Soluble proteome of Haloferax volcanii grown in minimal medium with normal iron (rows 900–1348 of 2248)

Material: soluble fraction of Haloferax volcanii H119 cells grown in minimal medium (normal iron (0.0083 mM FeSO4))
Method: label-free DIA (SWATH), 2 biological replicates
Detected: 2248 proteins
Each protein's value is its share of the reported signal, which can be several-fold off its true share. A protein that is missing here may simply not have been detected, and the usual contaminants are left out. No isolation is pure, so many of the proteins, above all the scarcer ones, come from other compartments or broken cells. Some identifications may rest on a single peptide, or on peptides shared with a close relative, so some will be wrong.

sdhB (succinate dehydrogenase subunit B)  0.019%
smc (chromosome segregation protein Smc)  0.019%
HVO_A0555 (DUF162 family protein)  0.019%
petB (cytochrome bc1 complex cytochrome b subunit)  0.019%
sph1 (Smc-like protein Sph1)  0.019%
pilA6 (pilin PilA)  0.019%
oapB (origin-associated protein OapB)  0.019%
ubaA (SAMP-activating enzyme E1)  0.019%
etfB1 (electron transfer flavoprotein beta subunit)  0.019%
kef1 (Kef-type transport system)  0.019%
msrA1 (peptide methionine sulfoxide reductase MsrA (S-form specific)  0.019%
hsp20D (Hsp20-type molecular chaperone)  0.019%
HVO_0838 (DUF7313 domain-containing protein)  0.018%
mptE (6-hydroxymethyl-7,8-dihydropterin pyrophosphokinase MptE)  0.018%
HVO_B0277 (HTH domain protein)  0.018%
HVO_1941 (AAA-type ATPase (MoxR subfamily))  0.018%
HVO_1656 (YyaL family protein)  0.018%
folCP (Probable bifunctional folylpolyglutamate synthase/dihydropteroate synthase)  0.018%
HVO_2718 (cro/C1 family transcription regulator)  0.018%
HVO_C0043 (DUF1998 domain-containing protein)  0.018%
HVO_1391 (NUDIX family hydrolase)  0.018%
HVO_A0501 (homolog to S-adenosylmethionine-dependent methyltransferase)  0.018%
HVO_2019 (PRC domain protein)  0.018%
HVO_1743 (SWIM zinc finger domain protein)  0.018%
grx3 (glutaredoxin)  0.018%
HVO_1176 (Lipoprotein)  0.018%
prkA1 (probable PrkA-type serine/threonine protein kinase)  0.018%
trxA7 (thioredoxin)  0.018%
HVO_2356 (GNAT family acetyltransferase)  0.018%
aglP (Hexuronic acid methyltransferase AglP)  0.018%
rpl42e (50S ribosomal protein L42e)  0.018%
arsC (arsenate reductase (glutaredoxin)  0.018%
panB2 (3-methyl-2-oxobutanoate hydroxymethyltransferase)  0.018%
trmI (tRNA (adenine-N(1))methyltransferase Trml))  0.018%
HVO_0824 (probable glycosyltransferase, type 1)  0.018%
HVO_2070 (Alpha-galactosidase NEW3 domain-containing protein)  0.018%
tgtA (tRNA-guanine(15) transglycosylase)  0.018%
pduO (ATP:cob(I)alamin adenosyltransferase)  0.018%
ferA4 (ferredoxin (2Fe-2S)  0.018%
HVO_2314 (Uncharacterized protein)  0.018%
menE (o-succinylbenzoate--CoA ligase)  0.018%
orc5 (Orc1-type DNA replication protein)  0.018%
samp3 (Small archaeal modifier protein 3)  0.018%
kae1 (KEOPS complex subunit Kae1/Bud32)  0.018%
HVO_0868 (GalE family epimerase/dehydratase)  0.018%
HVO_1584 (GNAT family acetyltransferase)  0.018%
HVO_0006 (acetyltransferase domain protein)  0.017%
dppDF2 (ABC-type transport system ATP-binding protein (probable substrate dipeptide/oligopeptide)  0.017%
HVO_2727 (cyclase family protein)  0.017%
acd1 (glutaryl-CoA dehydrogenase)  0.017%
HVO_B0134 (ABC-type transport system ATP-binding protein)  0.017%
HVO_A0622 (Uncharacterized protein)  0.017%
HVO_0016 (Uncharacterized protein)  0.017%
HVO_1129 (Uncharacterized protein)  0.017%
nadB (L-aspartate oxidase)  0.017%
surE1 (5'-nucleotidase SurE)  0.017%
rnp3 (ribonuclease P protein component 3)  0.017%
glpQ2 (glycerophosphodiester phosphodiesterase)  0.017%
HVO_1680 (UPF0212 family protein)  0.017%
HVO_2677 (GNAT family acetyltransferase)  0.017%
trkA1 (TrkA domain protein)  0.017%
HVO_2628 (GHMP family kinase (homolog to beta-ribofuranosylaminobenzene 5'-phosphate synthase))  0.017%
HVO_1177 (ADP-ribose pyrophosphatase)  0.017%
HVO_1741 (C2H2-type domain-containing protein)  0.017%
acs5 (acyl-CoA synthetase)  0.017%
hel308a (ATP-dependent DNA helicase Hel308a)  0.017%
HVO_2431 (ABC-type transport system permease protein (probable substrate glutamine/glutamate/polar amino acids))  0.017%
menD (2-succinyl-5-enolpyruvyl-6-hydroxy-3-cyclohexene-1-carboxylate synthase)  0.017%
HVO_2883 (DUF814 domain protein)  0.017%
cca (tRNA adenylyltransferase, CCA-adding)  0.017%
HVO_1459 (ThuA family protein)  0.017%
HVO_2536 (TIGR00300 family protein)  0.017%
HVO_A0286 (DUF187 family protein)  0.017%
orc9 (Orc1-type DNA replication protein)  0.017%
acs6 (acyl-CoA synthetase)  0.017%
mmcA1 (methylmalonyl-CoA mutase subunit A)  0.017%
HVO_1653 (Uncharacterized protein)  0.017%
nadA (quinolinate synthase A)  0.017%
coxB1 (cox-type terminal oxidase subunit II)  0.016%
cna (tRNA/rRNA cytosine-C5-methylase)  0.016%
nadC (nicotinate-nucleotide pyrophosphorylase (carboxylating)  0.016%
mc1B (nonhistone chromosomal protein)  0.016%
HVO_A0465 (TetR family transcription regulator)  0.016%
HVO_A0503 (amidohydrolase domain protein)  0.016%
HVO_2942 (AbrB/MazE/SpoVT family DNA-binding domain-containing protein)  0.016%
HVO_0937 (FMN-binding domain protein)  0.016%
HVO_2163 (ABC-type transport system ATP-binding protein)  0.016%
HVO_B0223 (TIM-barrel domain-containing protein)  0.016%
HVO_1712 (START domain protein)  0.016%
HVO_0958 (Transporter)  0.016%
HVO_0755 (homolog to NAD-dependent epimerase/dehydratase)  0.016%
HVO_2481 (HD family hydrolase)  0.016%
HVO_2212 (Lrp/AsnC family transcription regulator)  0.016%
HVO_2382 (Uncharacterized protein)  0.016%
nthA (endonuclease 3)  0.016%
gpdA2 (Anaerobic glycerol-3-phosphate dehydrogenase subunit A2)  0.016%
HVO_1799 (Digeranylgeranylglycerophospholipid reductase)  0.016%
azf (NAD-dependent glucose-6-phosphate dehydrogenase)  0.016%
dgoD2 (D-galactonate dehydratase)  0.016%
HVO_0760 (probable glycosyltransferase, type 2)  0.016%
HVO_B0097 (dihydrodipicolinate synthase family protein)  0.016%
HVO_1183 (Uncharacterized protein)  0.016%
HVO_0307 (Uncharacterized protein)  0.016%
HVO_0867 (HD family hydrolase)  0.016%
cbiG (cobalt-precorrin-5A hydrolase)  0.016%
HVO_0797 (probable inosine/xanthosine triphosphatase)  0.016%
HVO_2590 (probable oxidoreductase (short-chain dehydrogenase family))  0.016%
HVO_B0117 (Uncharacterized protein)  0.016%
HVO_1485 (ferritin domain protein)  0.016%
HVO_1272 (TrmB family transcription regulator)  0.016%
fib (fibrillarin-like rRNA/tRNA 2'-O-methyltransferase)  0.015%
hda1 (HdaI-type histone deacetylase)  0.015%
tif2b1 (translation initiation factor aIF-2 beta subunit)  0.015%
HVO_B0127 (oxidoreductase (luciferase family protein))  0.015%
hypE1 (HypE family protein)  0.015%
glcK (glucokinase)  0.015%
HVO_0585 (probable oxidoreductase (aldo-keto reductase family protein))  0.015%
agl7 (Low-salt glycan biosynthesis sulfotransferase Agl7)  0.015%
fadA5 (enoyl-CoA hydratase)  0.015%
HVO_0010 (MJ0936 family phosphodiesterase)  0.015%
trkA3 (TrkA domain protein)  0.015%
cobD1 (L-threonine-O-3-phosphate decarboxylase)  0.015%
tbp1 (TATA-box-binding protein 1)  0.015%
HVO_0514 (DUF309 family protein)  0.015%
mutS1b (DNA mismatch repair protein MutS)  0.015%
HVO_2812 (AstE domain protein)  0.015%
HVO_1286 (HAD superfamily hydrolase)  0.015%
HVO_1291 (fumarylacetoacetase family protein)  0.015%
tfeB (transcription initiation factor TFE beta subunit)  0.015%
ppk1 (polyphosphate kinase)  0.015%
HVO_B0378 (probable PPOX family oxidoreductase)  0.015%
nusA (transcription elongation factor NusA)  0.015%
HVO_2538 (alpha/beta hydrolase fold protein)  0.015%
tif1A1 (translation initiation factor aIF-1A)  0.015%
HVO_0670 (YqjG-type gamma-glutamylcysteinyl-hydroquinone reductase)  0.015%
tbp3 (TATA-binding transcription initiation factor)  0.015%
dhs2 (deoxyhypusine synthase)  0.015%
HVO_2432 (ABC-type transport system periplasmic substrate-binding protein (probable substrate glutamine/glutamate/polar amino acids))  0.015%
HVO_B0321 (GFO family oxidoreductase)  0.015%
HVO_1749 (Uncharacterized protein)  0.015%
amzA (archaemetzincin)  0.015%
cysE (serine O-acetyltransferase)  0.015%
HVO_0425 (glyoxalase domain protein (homolog to catechol-2,3-dioxygenase))  0.015%
glpC1 (glycerol-3-phosphate dehydrogenase subunit C)  0.015%
HVO_1607 (Uncharacterized protein)  0.015%
ashA (archaea-specific helicase AshA)  0.015%
tsgA12 (ABC-type transport system periplasmic substrate-binding protein (probable substrate sugar)  0.015%
dppA9 (ABC-type transport system periplasmic substrate-binding protein (probable substrate dipeptide/oligopeptide)  0.015%
HVO_0071 (Uncharacterized protein)  0.014%
HVO_2306 (receiver box response regulator)  0.014%
HVO_2763 (homolog to ribonuclease Z)  0.014%
HVO_B0110 (oxidoreductase (homolog to zinc-containing alcohol dehydrogenase))  0.014%
ftsZ2 (Cell division protein FtsZ 2)  0.014%
HVO_0991 (CBS/parB domain protein)  0.014%
HVO_2229 (flavin-containing amine-oxidoreductase)  0.014%
aubA (probable ribonuclease FAU-1)  0.014%
HVO_0190 (LarE family protein)  0.014%
ansA (asparaginase family protein)  0.014%
HVO_2762 (Isopentenyl phosphate kinase)  0.014%
HVO_1268 (Uncharacterized protein)  0.014%
HVO_2933 (DUF8124 domain-containing protein)  0.014%
HVO_1595 (DUF7122 domain-containing protein)  0.014%
HVO_2080 (CARDB domain-containing protein)  0.014%
HVO_A0569 (family 3 CoA transferase)  0.014%
HVO_A0097A (acyl-CoA synthetase)  0.014%
acd3 (acyl-CoA dehydrogenase)  0.014%
HVO_2847 (UPF0229 family protein)  0.014%
boa2 (HTH-10 family transcription regulator)  0.014%
HVO_0815 (arNOG05395 family transcription regulator)  0.014%
orc6 (Orc1-type DNA replication protein)  0.014%
HVO_0754 (Uncharacterized protein)  0.014%
nop5 (rRNA/tRNA 2'-O-methyltransferase complex protein Nop5)  0.014%
HVO_2367 (arNOG05179 family protein (DUF87-related AAA-type ATPase))  0.014%
cynT (carbonic anhydrase)  0.014%
tsgD1 (ABC-type transport system ATP-binding protein (probable substrate sugar)  0.014%
HVO_B0194 (LppX domain protein)  0.014%
acs7 (acyl-CoA synthetase)  0.014%
hsp20E (Hsp20-type molecular chaperone)  0.014%
HVO_2120 (Sialidase domain-containing protein)  0.014%
HVO_2575 (homolog to translation elongation factor aEF-1 alpha subunit)  0.013%
trmG10 (tRNA (guanine(10),N(2)-dimethyltransferase))  0.013%
HVO_0207 (alpha/beta hydrolase fold protein)  0.013%
HVO_A0564 (glyoxalase domain protein)  0.013%
ssuA (ABC-type transport system periplasmic substrate-binding protein (probable substrate nitrate/sulfonate/bicarbonate)  0.013%
HVO_B0073 (Lrp/AsnC family transcription regulator)  0.013%
HVO_2530 (homolog to phosphoribosylamine--glycine ligase)  0.013%
HVO_2955 (DEAD/DEAH box helicase)  0.013%
moaC (probable cyclic pyranopterin monophosphate synthase)  0.013%
HVO_C0038 (Uncharacterized protein)  0.013%
HVO_C0046 (HTH domain protein)  0.013%
HVO_2932 (GTP-binding protein)  0.013%
mutS5b (DNA mismatch repair protein MutS)  0.013%
cheB (protein-glutamate methylesterase / protein-glutamine glutaminase CheB)  0.013%
pyrD (dihydroorotate dehydrogenase (quinone)  0.013%
HVO_2970 (TrmB family transcription regulator)  0.013%
HVO_2073 (TrmB family transcription regulator)  0.013%
fadM2 (proline dehydrogenase)  0.013%
priS (DNA primase small subunit)  0.013%
dppA16 (ABC-type transport system periplasmic substrate-binding protein (probable substrate dipeptide/oligopeptide)  0.013%
HVO_2522 (Lrp/AsnC family transcription regulator)  0.013%
HVO_1142 (Uncharacterized protein)  0.013%
thiL (thiamine-monophosphate kinase)  0.013%
thrC1 (threonine synthase)  0.013%
dppA2 (ABC-type transport system periplasmic substrate-binding protein (probable substrate dipeptide/oligopeptide)  0.013%
HVO_2793 (Glycosyltransferase domain protein)  0.013%
HVO_1197 (RIO-type protein kinase domain protein)  0.013%
HVO_2415 (DUF88 family protein)  0.013%
ygfD (YgfD family GTPase)  0.013%
citG (triphosphoribosyl-dephospho-CoA synthase)  0.013%
HVO_1264 (DUF304 domain protein)  0.013%
HVO_1615 (ribonuclease H domain protein)  0.013%
HVO_0096 (arNOG08307 family NADH-binding domain protein)  0.013%
HVO_2850 (Uncharacterized protein)  0.013%
HVO_1928 (probable COG0212-type thiamine metabolism protein)  0.013%
HVO_0428 (UspA domain protein)  0.013%
nhaC5 (probable NhaC-type sodium/proton antiporter)  0.013%
HVO_2012 (receiver box response regulator)  0.013%
dppD1 (ABC-type transport system ATP-binding protein (probable substrate dipeptide/oligopeptide)  0.012%
sirC (precorrin-2 oxidase / ferrochelatase)  0.012%
HVO_2711 (DoxX domain protein)  0.012%
rpoP (DNA-directed RNA polymerase subunit P)  0.012%
ferA2 (ferredoxin (2Fe-2S)  0.012%
HVO_0721 (PHP domain protein)  0.012%
HVO_1472 (Cell surface protein)  0.012%
HVO_A0118 (PadR family transcription regulator)  0.012%
HVO_A0575 (homolog to succinate dehydrogenase flavoprotein)  0.012%
pilA1 (pilin PilA)  0.012%
HVO_0093 (Uncharacterized protein)  0.012%
HVO_1648 (adenylate cyclase domain protein)  0.012%
ligN (DNA ligase)  0.012%
HVO_1875 (O-acetyltransferase (homolog to galactoside O-acetyltransferase))  0.012%
HVO_2639 (DUF1611 family protein)  0.012%
ogt1 (probable methylated-DNA--protein-cysteine methyltransferase)  0.012%
kynU (kynureninase)  0.012%
HVO_B0096 (homolog to sugar epimerase/dehydratase)  0.012%
HVO_0863 (SirR/DtxR family transcription regulator)  0.012%
HVO_0284 (cupin 2 barrel domain protein)  0.012%
HVO_1179 (homolog to NAD kinase)  0.012%
cobT (probable nicotinate-nucleotide-dimethylbenzimidazole phosphoribosyltransferase)  0.012%
HVO_A0095 (amidohydrolase domain protein)  0.012%
surE2 (5'-nucleotidase SurE)  0.012%
HVO_B0029 (D-xylose 1-dehydrogenase (NADP(+)) 2)  0.012%
HVO_0441 (beta-lactamase domain protein)  0.012%
HVO_0953 (DUF304 domain protein)  0.012%
aacC (aminoglycoside N3'-acetyltransferase)  0.012%
HVO_0328 (GalE family epimerase/dehydratase)  0.012%
HVO_0405 (Probable cell surface fusion protein HVO_0405)  0.012%
HVO_0577 (DUF2082 family protein)  0.012%
HVO_2635 (alpha/beta hydrolase fold protein)  0.012%
HVO_2539 (DUF8159 domain-containing protein)  0.012%
msrB (peptide methionine sulfoxide reductase MsrB (R-form specific)  0.012%
HVO_B0268 (monooxygenase (homolog to alkanesulfonate monooxygenase))  0.012%
ptfA (PTS system fructose-specific EIIA component)  0.012%
hypE2 (HypE family protein)  0.012%
HVO_2130 (IclR family transcription regulator)  0.012%
HVO_1564 (UCP012666 family protein)  0.012%
chlID (ATP-dependent cobaltochelatase subunit ChlID)  0.012%
HVO_1900 (DUF188 family protein)  0.012%
dppC1 (ABC-type transport system permease protein (probable substrate dipeptide/oligopeptide)  0.011%
coaBC (phosphopantothenoylcysteine decarboxylase / phosphopantothenate--cysteine ligase)  0.011%
mutLb (DNA mismatch repair protein MutL)  0.011%
secE (protein translocase subunit SecE)  0.011%
HVO_1897 (UPF0218 family protein)  0.011%
HVO_1105 (MiaB-like tRNA modifying enzyme)  0.011%
HVO_A0047 (UspA domain protein)  0.011%
truD (tRNA pseudouridine(13) synthase TruD)  0.011%
HVO_0675 (pantoate kinase)  0.011%
HVO_1037 (Uncharacterized protein)  0.011%
phr2 (deoxyribodipyrimidine photo-lyase)  0.011%
HVO_1734 (Uncharacterized protein)  0.011%
udk (uridine kinase)  0.011%
orc1 (Orc1-type DNA replication protein)  0.011%
pstB1 (ABC-type transport system ATP-binding protein (probable substrate phosphate)  0.011%
orc15 (Orc1-type DNA replication protein)  0.011%
HVO_B0053 (DUF3209 family protein)  0.011%
sec11b (signal peptidase I)  0.011%
fbp2 (fructose-1,6-bisphosphatase)  0.011%
HVO_0285 (M50 family metalloprotease)  0.011%
HVO_0100 (NMD3 family protein)  0.011%
HVO_1169 (probable glycosyltransferase, type 1)  0.011%
ncsA (tRNA 2-thiolation protein NcsA)  0.011%
HVO_A0021 (Transcriptional coactivator p15 (PC4) C-terminal domain-containing protein)  0.011%
pan2 (Proteasome-activating nucleotidase 2)  0.011%
HVO_A0012 (Uncharacterized protein)  0.011%
moxR2 (AAA-type ATPase (MoxR subfamily)  0.011%
HVO_A0287 (homolog to mandelate racemase / homolog to muconate lactonizing enzyme)  0.011%
hutI (imidazolonepropionase)  0.011%
leuC2 (3-isopropylmalate dehydratase large subunit)  0.011%
atpF (A-type ATP synthase subunit F)  0.011%
nuoN (NADH dehydrogenase-like complex subunit N)  0.011%
HVO_1356 (sensor box histidine kinase)  0.011%
HVO_2499 (UspA domain protein)  0.011%
HVO_0475 (probable S-adenosylmethionine-dependent methyltransferase)  0.011%
HVO_1726 (HTH domain protein)  0.011%
tsgC11 (ABC-type transport system permease protein (probable substrate sugar)  0.011%
HVO_1614 (Uncharacterized protein)  0.011%
HVO_1698 (CBS/parB domain protein)  0.011%
acd6 (acyl-CoA dehydrogenase)  0.011%
arfC (2,5-diamino-6-(ribosylamino)-4(3H)-pyrimidinone 5'-phosphate reductase)  0.011%
HVO_1692 (probable iron-sulfur protein (4Fe-4S))  0.011%
HVO_1826 (Uncharacterized protein)  0.011%
livG5 (ABC-type transport system ATP-binding protein (probable substrate branched-chain amino acids)  0.011%
HVO_1345 (FUN14 family protein)  0.011%
dppD4 (ABC-type transport system ATP-binding protein (probable substrate dipeptide/oligopeptide)  0.011%
pchA2 (ion channel pore / TrkA domain protein)  0.011%
HVO_A0406 (SHOCT domain-containing protein)  0.011%
lon (ATP-dependent protease Lon)  0.011%
HVO_2569 (Putative peptidase inhibitor domain-containing protein)  0.011%
HVO_C0050 (Uncharacterized protein)  0.011%
HVO_1697 (FAD-dependent oxidoreductase (GlcD/DLD_GlcF/GlpC domain fusion protein))  0.011%
trm5 (tRNA (guanine(37)-1)-methyltransferase))  0.011%
prrC (SCO1/SenC/PrrC family protein)  0.011%
agl5 (Low-salt glycan biosynthesis hexosyltransferase Agl5)  0.011%
aspC4 (pyridoxal phosphate-dependent aminotransferase)  0.011%
grpE (DnaJ/DnaK ATPase stimulator GrpE)  0.011%
btuF (ABC-type transport system periplasmic substrate-binding protein (probable substrate cobalamin)  0.01%
HVO_1623 (ATP phosphoribosyltransferase)  0.01%
HVO_0069 (AlkP-core domain protein)  0.01%
HVO_A0296 (probable oxidoreductase (short-chain dehydrogenase family))  0.01%
rmeS (type I site-specific deoxyribonuclease subunit RmeS)  0.01%
HVO_1735 (SWIM zinc finger domain protein)  0.01%
rps10b (30S ribosomal protein S10b)  0.01%
dppDF16 (ABC-type transport system ATP-binding protein (probable substrate dipeptide/oligopeptide)  0.01%
dph2 (2-(3-amino-3-carboxypropyl)histidine synthase)  0.01%
HVO_1358 (receiver box response regulator)  0.01%
lpl (lipoate--protein ligase domain protein)  0.01%
HVO_1880 (Uncharacterized protein)  0.01%
HVO_2343 (Uncharacterized protein)  0.01%
tsgA3 (ABC-type transport system periplasmic substrate-binding protein (probable substrate sugar)  0.01%
ribK (riboflavin kinase, CTP-dependent)  0.01%
hyuA4 (N-methylhydantoinase (ATP-hydrolyzing) A)  0.01%
HVO_0286 (ADP-ribose pyrophosphatase)  0.01%
HVO_3008 (UPF0148 family protein)  0.01%
HVO_2747 (putative tRNA-specific adenosine deaminase)  0.01%
HVO_B0320 (IclR family transcription regulator)  0.01%
HVO_2915 (Uncharacterized protein)  0.01%
HVO_0685 (DUF3100 family protein)  0.01%
crtD (carotenoid 3,4-desaturase)  0.01%
pepQ1 (probable Xaa-Pro dipeptidase)  0.01%
HVO_2228 (PHP domain protein)  0.01%
HVO_0244 (transport protein (probable substrate zinc/cadmium/cobalt))  0.0099%
HVO_1563 (DUF8097 domain-containing protein)  0.0099%
HVO_B0114 (IclR family transcription regulator)  0.0099%
nadK2 (probable NAD kinase (polyphosphate/ATP)  0.0099%
HVO_1626 (metal-dependent hydrolase domain protein)  0.0098%
HVO_0697 (PAC2 family protein)  0.0098%
HVO_A0002 (Uncharacterized protein)  0.0098%
tatAo (Sec-independent protein translocase protein TatAo)  0.0098%
tfb1 (transcription initiation factor TFB)  0.0097%
HVO_B0105 (amidohydrolase domain protein)  0.0097%
HVO_0992 (Uncharacterized protein)  0.0097%
nuoM (NADH dehydrogenase-like complex subunit M)  0.0097%
HVO_2871 (pyridoxal phosphate-dependent aminotransferase)  0.0097%
HVO_1851 (HAD superfamily hydrolase)  0.0097%
uvrB (UvrABC system protein B)  0.0097%
lig (DNA ligase)  0.0096%
HVO_B0333 (GFO family oxidoreductase)  0.0096%
rpap3 (rpa-associated protein)  0.0096%
hutG (formimidoylglutamase)  0.0095%
tsgA5 (ABC-type transport system periplasmic substrate-binding protein (probable substrate sugar)  0.0095%
HVO_1868 (Uncharacterized protein)  0.0095%
HVO_C0040 (site-specific DNA-methyltransferase (cytosine-specific))  0.0095%
orc10 (Orc1-type DNA replication protein)  0.0095%
HVO_0237 (UPF0761 family protein)  0.0094%
HVO_0033 (UspA domain protein)  0.0094%
pdaD (pyruvoyl-dependent arginine decarboxylase)  0.0094%
HVO_2521 (DUF21/CBS domain protein)  0.0094%
HVO_1103 (DUF7847 domain-containing protein)  0.0094%
gabD (succinate-semialdehyde dehydrogenase)  0.0094%
HVO_A0439 (DUF2800 family protein)  0.0094%
HVO_2971 (DUF8001 domain-containing protein)  0.0094%
acaB4 (acetyl-CoA C-acyltransferase)  0.0093%
menF (isochorismate synthase)  0.0093%
gshA (Glutamate--cysteine ligase)  0.0093%
HVO_1591 (alpha/beta hydrolase fold protein)  0.0093%
HVO_2681 (HTH domain protein)  0.0093%
malK (ABC-type transport system ATP-binding protein (probable substrate maltose)  0.0092%
HVO_1587 (AMP-dependent synthetase/ligase domain-containing protein)  0.0092%
HVO_A0470 (glyoxalase domain protein)  0.0092%
HVO_1995 (Profilin fold domain-containing protein)  0.0092%
HVO_0212 (glyoxalase domain protein)  0.0092%
nosD (ABC-type transport system periplasmic substrate-binding protein (probable substrate copper)  0.0092%
HVO_2381 (LarC family protein)  0.0091%
mre11 (DNA double-strand break repair protein Mre11)  0.0091%
HVO_2881 (DUF4013 family protein)  0.0091%
HVO_B0375 (Spo0M family protein)  0.0091%
mscS8 (mechanosensitive channel protein MscS)  0.0091%
mcm (ATP-dependent DNA helicase MCM)  0.009%
HVO_1388 (Uncharacterized protein)  0.009%
HVO_1127 (Uncharacterized protein)  0.009%
dppF1 (ABC-type transport system ATP-binding protein (probable substrate dipeptide/oligopeptide)  0.009%
HVO_A0583 (IclR family transcription regulator)  0.009%
HVO_0192 (DUF7979 domain-containing protein)  0.0089%
HVO_0544 (major facilitator superfamily transport protein)  0.0089%
HVO_1168 (probable glycosyltransferase, type 1)  0.0089%
tef1b (translation elongation factor aEF-1 beta)  0.0089%
HVO_0687 (M20 family amidohydrolase)  0.0089%
HVO_1857 (PDCD5 family DNA-binding protein)  0.0089%
HVO_0570 (histidine kinase)  0.0088%
HVO_0796 (ABC-type transport system periplasmic substrate-binding protein (probable substrate iron/cobalamin))  0.0088%
HVO_0996 (DUF21/CBS domain protein)  0.0088%
htpX1 (HtpX-like protease)  0.0088%
HVO_A0049 (DUF21/CBS domain protein)  0.0087%
HVO_2340 (amine oxidase domain protein)  0.0087%
HVO_2302 (UbiB family protein)  0.0087%
udg2 (uracil-DNA glycosylase superfamily protein)  0.0087%
pabB (aminodeoxychorismate synthase component 1)  0.0086%
xacR (HTH-type transcriptional regulator XacR)  0.0086%
HVO_0320 (small CPxCG-related zinc finger protein)  0.0086%
paaK (phenylacetyl-coenzyme A ligase)  0.0086%
HVO_1629 (Uncharacterized protein)  0.0086%
ptsH2 (phosphocarrier protein HPr)  0.0086%
HVO_1551 (DUF151 family protein)  0.0086%
trmY (tRNA (pseudouridine(54)-N(1))-methyltransferase)  0.0086%
HVO_B0153B (receiver box response regulator)  0.0085%
hyuB2 (N-methylhydantoinase (ATP-hydrolyzing) B)  0.0085%
acs2 (acyl-CoA synthetase)  0.0085%
HVO_2335 (DUF1405 family protein)  0.0085%
hyuE (hydantoin racemase)  0.0085%
rnz (Ribonuclease Z)  0.0085%
dppF4 (ABC-type transport system ATP-binding protein (probable substrate dipeptide/oligopeptide)  0.0085%
HVO_0866 (homolog to alanine-tRNA ligase)  0.0085%
HVO_0162 (peptidase M48 family protein)  0.0085%
yvoF (O-acetyltransferase (homolog to galactoside O-acetyltransferase)  0.0085%
HVO_2334 (Enolase domain protein)  0.0085%
HVO_2328 (Uncharacterized isochorismatase family protein HVO_2328)  0.0084%
pyrC (dihydroorotase)  0.0084%
HVO_2337 (UspA domain protein)  0.0084%
sdhD (succinate dehydrogenase subunit D)  0.0084%
HVO_A0627 (DUF7350 domain-containing protein)  0.0084%
HVO_2929 (probable nucleoside deaminase)  0.0084%
HVO_1294 (GMC family oxidoreductase)  0.0084%
boa6 (HTH-10 family transcription regulator)  0.0083%
HVO_1130 (Uncharacterized protein)  0.0083%
HVO_0608 (oxidoreductase (homolog to zinc-containing alcohol dehydrogenase))  0.0083%
HVO_2161 (probable secreted glycoprotein)  0.0083%
cobA (cob(I)alamin adenosyltransferase)  0.0083%
orc13 (Orc1-type DNA replication protein)  0.0083%
HVO_0939 (Uncharacterized protein)  0.0083%
HVO_A0083 (Rieske-type iron-sulfur protein (2Fe-2S))  0.0082%
maeB1 (malic enzyme (NADP)  0.0081%
HVO_1170 (glycine-rich protein)  0.0081%
HVO_0034 (thioesterase domain protein)  0.0081%
trxA1 (thioredoxin)  0.0081%
rnhA2 (ribonuclease H, type 1)  0.0081%
HVO_0414 (peptidase M24 family protein)  0.0081%
HVO_1753 (HMA domain protein)  0.0081%
HVO_1422 (XerC/D-like integrase)  0.0081%
cre1 (creatininase domain protein)  0.008%